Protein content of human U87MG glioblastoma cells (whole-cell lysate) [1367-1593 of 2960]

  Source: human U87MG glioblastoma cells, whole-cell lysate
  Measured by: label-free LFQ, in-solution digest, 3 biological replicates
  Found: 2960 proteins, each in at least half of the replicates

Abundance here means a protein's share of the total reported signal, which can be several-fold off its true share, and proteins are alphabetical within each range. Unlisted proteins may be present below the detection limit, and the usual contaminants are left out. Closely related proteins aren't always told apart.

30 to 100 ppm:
gene_name	accession	protein
ABCF2	Q9UG63	ATP-binding cassette sub-family F member 2
ABI1	Q8IZP0	Abl interactor 1
ACADSB	P45954	Short/branched chain specific acyl-CoA dehydrogenase, mitochondrial
ACIN1	Q9UKV3	Apoptotic chromatin condensation inducer in the nucleus
ACP1	P24666	Low molecular weight phosphotyrosine protein phosphatase
ACTL6A	O96019	Actin-like protein 6A
ADGRG1	Q9Y653	Adhesion G-protein coupled receptor G1
ADPGK	Q9BRR6	ADP-dependent glucokinase
ALCAM	Q13740	CD166 antigen
ALG2	Q9H553	Alpha-1,3/1,6-mannosyltransferase ALG2
ANKFY1	Q9P2R3	Rabankyrin-5
AP1M1	Q9BXS5	AP-1 complex subunit mu-1
ARL8B	Q9NVJ2	ADP-ribosylation factor-like protein 8B
ASAH1	Q13510	Acid ceramidase
ATP6AP1	Q15904	V-type proton ATPase subunit S1
BUB3	O43684	Mitotic checkpoint protein BUB3
BYSL	Q13895	Bystin
BZW2	Q9Y6E2	eIF5-mimic protein 1
C3	P01024	Complement C3
CAPS	Q13938	Calcyphosin
CAT	P04040	Catalase
CC2D1A	Q6P1N0	Coiled-coil and C2 domain-containing protein 1A
CC2D1B	Q5T0F9	Coiled-coil and C2 domain-containing protein 1B
CCDC47	Q96A33	PAT complex subunit CCDC47
CD276	Q5ZPR3	CD276 antigen
CD2AP	Q9Y5K6	CD2-associated protein
CDH13	P55290	Cadherin-13
CDK5RAP3	Q96JB5	CDK5 regulatory subunit-associated protein 3
CHP1	Q99653	Calcineurin B homologous protein 1
CLIP2	Q9UDT6	CAP-Gly domain-containing linker protein 2
CLPP	Q16740	ATP-dependent Clp protease proteolytic subunit, mitochondrial
CLTB	P09497	Clathrin light chain B
CMC2	Q9NRP2	COX assembly mitochondrial protein 2 homolog
CNOT9	Q92600	CCR4-NOT transcription complex subunit 9
COA3	Q9Y2R0	Cytochrome c oxidase assembly factor 3 homolog, mitochondrial
COASY	Q13057	Bifunctional coenzyme A synthase
COPS5	Q92905	COP9 signalosome complex subunit 5
CPOX	P36551	Oxygen-dependent coproporphyrinogen-III oxidase, mitochondrial
CUL1	Q13616	Cullin-1
CUL4B	Q13620	Cullin-4B
CYB5R1	Q9UHQ9	NADH-cytochrome b5 reductase 1
DCBLD2	Q96PD2	Discoidin, CUB and LCCL domain-containing protein 2
DDX23	Q9BUQ8	Probable ATP-dependent RNA helicase DDX23
DDX6	P26196	Probable ATP-dependent RNA helicase DDX6
DNAJB11	Q9UBS4	DnaJ homolog subfamily B member 11
DNM1	Q05193	Dynamin-1
DOHH	Q9BU89	Deoxyhypusine hydroxylase
DRG1	Q9Y295	Developmentally-regulated GTP-binding protein 1
EEF1E1	O43324	Eukaryotic translation elongation factor 1 epsilon-1
EFL1	Q7Z2Z2	Elongation factor-like GTPase 1
EIF3M	Q7L2H7	Eukaryotic translation initiation factor 3 subunit M
ELOB	Q15370	Elongin-B
EMC2	Q15006	ER membrane protein complex subunit 2
EPS15L1	Q9UBC2	Epidermal growth factor receptor substrate 15-like 1
ERLEC1	Q96DZ1	Endoplasmic reticulum lectin 1
EZR	P15311	Ezrin
FAM98A	Q8NCA5	Protein FAM98A
FTL	P02792	Ferritin light chain
FYCO1	Q9BQS8	FYVE and coiled-coil domain-containing protein 1
GALE	Q14376	UDP-glucose 4-epimerase
GATD3	P0DPI2	Glutamine amidotransferase-like class 1 domain-containing protein 3, mitochondrial
GIPC1	O14908	PDZ domain-containing protein GIPC1
GMFB	P60983	Glia maturation factor beta
GMPPB	Q9Y5P6	Mannose-1-phosphate guanylyltransferase catalytic subunit beta
GNA13	Q14344	Guanine nucleotide-binding protein subunit alpha-13
GOSR2	O14653	Golgi SNAP receptor complex member 2
GPX1	P07203	Glutathione peroxidase 1
GRB2	P62993	Growth factor receptor-bound protein 2
GSK3B	P49841	Glycogen synthase kinase-3 beta
GSTZ1	O43708	Maleylacetoacetate isomerase
GTF2F1	P35269	General transcription factor IIF subunit 1
H1-10	Q92522	Histone H1.10
HACD3	Q9P035	Very-long-chain (3R)-3-hydroxyacyl-CoA dehydratase 3
HCFC1	P51610	Host cell factor 1
HDAC2	Q92769	Histone deacetylase 2
HDDC2	Q7Z4H3	5'-deoxynucleotidase HDDC2
HEBP2	Q9Y5Z4	Heme-binding protein 2
HMGA2	P52926	High mobility group protein HMGI-C
HMGB3	O15347	High mobility group protein B3
HMOX1	P09601	Heme oxygenase 1
HSD17B12	Q53GQ0	Very-long-chain 3-oxoacyl-CoA reductase
HSPBP1	Q9NZL4	Hsp70-binding protein 1
HYPK	Q9NX55	Huntingtin-interacting protein K
IDH3G	P51553	Isocitrate dehydrogenase [NAD] subunit gamma, mitochondrial
IGF2BP2	Q9Y6M1	Insulin-like growth factor 2 mRNA-binding protein 2
ITGA2	P17301	Integrin alpha-2
ITPR3	Q14573	Inositol 1,4,5-trisphosphate-gated calcium channel ITPR3
JPT2	Q9H910	Jupiter microtubule associated homolog 2
L3HYPDH	Q96EM0	Trans-3-hydroxy-L-proline dehydratase
LPP	Q93052	Lipoma-preferred partner
LSM8	O95777	U6 snRNA-associated Sm-like protein LSm8
LTA4H	P09960	Leukotriene A-4 hydrolase
LYPLA2	O95372	Acyl-protein thioesterase 2
MAP1S	Q66K74	Microtubule-associated protein 1S
MBOAT7	Q96N66	Membrane-bound acylglycerophosphatidylinositol O-acyltransferase MBOAT7
MCM5	P33992	DNA replication licensing factor MCM5
MEMO1	Q9Y316	Protein MEMO1
MESD	Q14696	LRP chaperone MESD
METAP2	P50579	Methionine aminopeptidase 2
MFGE8	Q08431	Lactadherin
MGLL	Q99685	Monoglyceride lipase
MGST3	O14880	Glutathione S-transferase 3, mitochondrial
MICALL1	Q8N3F8	MICAL-like protein 1
MICOS13	Q5XKP0	MICOS complex subunit MIC13
MRPL43	Q8N983	Large ribosomal subunit protein mL43
MTHFD1L	Q6UB35	Monofunctional C1-tetrahydrofolate synthase, mitochondrial
MTOR	P42345	Serine/threonine-protein kinase mTOR
MTX1	Q13505	Metaxin-1
MYO18A	Q92614	Unconventional myosin-XVIIIa
MYO1B	O43795	Unconventional myosin-Ib
NAA10	P41227	N-alpha-acetyltransferase 10
NCKAP1	Q9Y2A7	Nck-associated protein 1
NCSTN	Q92542	Nicastrin
NDUFA2	O43678	NADH dehydrogenase [ubiquinone] 1 alpha subcomplex subunit 2
NDUFA4	O00483	Cytochrome c oxidase subunit NDUFA4
NDUFAF2	Q8N183	NADH dehydrogenase [ubiquinone] 1 alpha subcomplex assembly factor 2
NDUFB4	O95168	NADH dehydrogenase [ubiquinone] 1 beta subcomplex subunit 4
NDUFB8	O95169	NADH dehydrogenase [ubiquinone] 1 beta subcomplex subunit 8, mitochondrial
NDUFB9	Q9Y6M9	NADH dehydrogenase [ubiquinone] 1 beta subcomplex subunit 9
NDUFS5	O43920	NADH dehydrogenase [ubiquinone] iron-sulfur protein 5
NDUFS6	O75380	NADH dehydrogenase [ubiquinone] iron-sulfur protein 6, mitochondrial
NDUFV3	P56181	NADH dehydrogenase [ubiquinone] flavoprotein 3, mitochondrial
NOL6	Q9H6R4	Nucleolar protein 6
NOP16	Q9Y3C1	Nucleolar protein 16
NPLOC4	Q8TAT6	Nuclear protein localization protein 4 homolog
NRBP1	Q9UHY1	Nuclear receptor-binding protein
NT5DC2	Q9H857	5'-nucleotidase domain-containing protein 2
NTPCR	Q9BSD7	Cancer-related nucleoside-triphosphatase
NUMA1	Q14980	Nuclear mitotic apparatus protein 1
NUP93	Q8N1F7	Nuclear pore complex protein Nup93
OGFR	Q9NZT2	Opioid growth factor receptor
P3H1	Q32P28	Prolyl 3-hydroxylase 1
PBDC1	Q9BVG4	Protein PBDC1
PBXIP1	Q96AQ6	Pre-B-cell leukemia transcription factor-interacting protein 1
PCYOX1	Q9UHG3	Prenylcysteine oxidase 1
PDP1	Q9P0J1	[Pyruvate dehydrogenase [acetyl-transferring]]-phosphatase 1, mitochondrial
PES1	O00541	Pescadillo homolog
PGAM5	Q96HS1	Serine/threonine-protein phosphatase PGAM5, mitochondrial
PIN1	Q13526	Peptidyl-prolyl cis-trans isomerase NIMA-interacting 1
PLOD2	O00469	Procollagen-lysine,2-oxoglutarate 5-dioxygenase 2
PLTP	P55058	Phospholipid transfer protein
PLXNB2	O15031	Plexin-B2
PNP	P00491	Purine nucleoside phosphorylase
PNPO	Q9NVS9	Pyridoxine-5'-phosphate oxidase
POLDIP2	Q9Y2S7	Polymerase delta-interacting protein 2
POLR2B	P30876	DNA-directed RNA polymerase II subunit RPB2
PPIF	P30405	Peptidyl-prolyl cis-trans isomerase F, mitochondrial
PPP5C	P53041	Serine/threonine-protein phosphatase 5
PREP	P48147	Prolyl endopeptidase
PRKACB	P22694	cAMP-dependent protein kinase catalytic subunit beta
PRMT5	O14744	Protein arginine N-methyltransferase 5
PRPF4	O43172	U4/U6 small nuclear ribonucleoprotein Prp4
PRRC1	Q96M27	Protein PRRC1
PRRC2C	Q9Y520	Protein PRRC2C
PSMB7	Q99436	Proteasome subunit beta type-7
PSME3	P61289	Proteasome activator complex subunit 3
PSMG1	O95456	Proteasome assembly chaperone 1
PTCD3	Q96EY7	Small ribosomal subunit protein mS39
PTGFRN	Q9P2B2	Prostaglandin F2 receptor negative regulator
PTTG1IP	P53801	Pituitary tumor-transforming gene 1 protein-interacting protein
PTX3	P26022	Pentraxin-related protein PTX3
RAB13	P51153	Ras-related protein Rab-13
RAB31	Q13636	Ras-related protein Rab-31
RAB5B	P61020	Ras-related protein Rab-5B
RAVER1	Q8IY67	Ribonucleoprotein PTB-binding 1
RBM39	Q14498	RNA-binding protein 39
RCC1	P18754	Regulator of chromosome condensation
RO60	P10155	RNA-binding protein RO60
RPL37A	P61513	Large ribosomal subunit protein eL43
RPL39P5/RPL39	Q59GN2	Putative ribosomal protein eL39-like 5
RPS27L	Q71UM5	Ribosomal protein eS27-like
RRS1	Q15050	Ribosome biogenesis regulatory protein homolog
RUFY1	Q96T51	RUN and FYVE domain-containing protein 1
SAMM50	Q9Y512	Sorting and assembly machinery component 50 homolog
SCYL1	Q96KG9	N-terminal kinase-like protein
SDHB	P21912	Succinate dehydrogenase [ubiquinone] iron-sulfur subunit, mitochondrial
SEC63	Q9UGP8	Translocation protein SEC63 homolog
SEL1L	Q9UBV2	Protein sel-1 homolog 1
SERPINB1	P30740	Leukocyte elastase inhibitor
SERPINB6	P35237	Serpin B6
SHPK	Q9UHJ6	Sedoheptulokinase
SLFN5	Q08AF3	Schlafen family member 5
SLK	Q9H2G2	STE20-like serine/threonine-protein kinase
SLTM	Q9NWH9	SAFB-like transcription modulator
SMARCC2	Q8TAQ2	SWI/SNF complex subunit SMARCC2
SNW1	Q13573	SNW domain-containing protein 1
SNX27	Q96L92	Sorting nexin-27
SNX6	Q9UNH7	Sorting nexin-6
SON	P18583	Protein SON
SPARC	P09486	SPARC
SRP14	P37108	Signal recognition particle 14 kDa protein
SRRT	Q9BXP5	Serrate RNA effector molecule homolog
SRSF10	O75494	Serine/arginine-rich splicing factor 10
SRSF9	Q13242	Serine/arginine-rich splicing factor 9
STIM1	Q13586	Stromal interaction molecule 1
STT3A	P46977	Dolichyl-diphosphooligosaccharide--protein glycosyltransferase subunit STT3A
STT3B	Q8TCJ2	Dolichyl-diphosphooligosaccharide--protein glycosyltransferase subunit STT3B
SUMF2	Q8NBJ7	Inactive C-alpha-formylglycine-generating enzyme 2
SURF4	O15260	Surfeit locus protein 4
SYAP1	Q96A49	Synapse-associated protein 1
TACO1	Q9BSH4	Translational activator of cytochrome c oxidase 1
TAF15	Q92804	TATA-binding protein-associated factor 2N
TBCD	Q9BTW9	Tubulin-specific chaperone D
TBL3	Q12788	Transducin beta-like protein 3
TCERG1	O14776	Transcription elongation regulator 1
TCIRG1	Q13488	V-type proton ATPase 116 kDa subunit a 3
THOP1	P52888	Thimet oligopeptidase
TIMM44	O43615	Mitochondrial import inner membrane translocase subunit TIM44
TKFC	Q3LXA3	Triokinase/FMN cyclase
TMEM33	P57088	Transmembrane protein 33
TOMM70	O94826	Mitochondrial import receptor subunit TOM70
TRIM47	Q96LD4	E3 ubiquitin-protein ligase TRIM47
TRMT10C	Q7L0Y3	tRNA methyltransferase 10 homolog C
TSFM	P43897	Elongation factor Ts, mitochondrial
TSNAX	Q99598	Translin-associated protein X
TUBG1/TUBG2	P23258	Tubulin gamma-1 chain
TUBGCP2	Q9BSJ2	Gamma-tubulin complex component 2
TXLNA	P40222	Alpha-taxilin
U2AF1	Q01081	Splicing factor U2AF 35 kDa subunit
UBA7	P41226	Ubiquitin-like modifier-activating enzyme 7
UBE2D3/UBE2D2	P61077	Ubiquitin-conjugating enzyme E2 D3
UFC1	Q9Y3C8	Ubiquitin-fold modifier-conjugating enzyme 1
UFD1	Q92890	Ubiquitin recognition factor in ER-associated degradation protein 1
USP9X	Q93008	Ubiquitin carboxyl-terminal hydrolase 9X
WASHC4	Q2M389	WASH complex subunit 4
WASL	O00401	Actin nucleation-promoting factor WASL
WDR36	Q8NI36	WD repeat-containing protein 36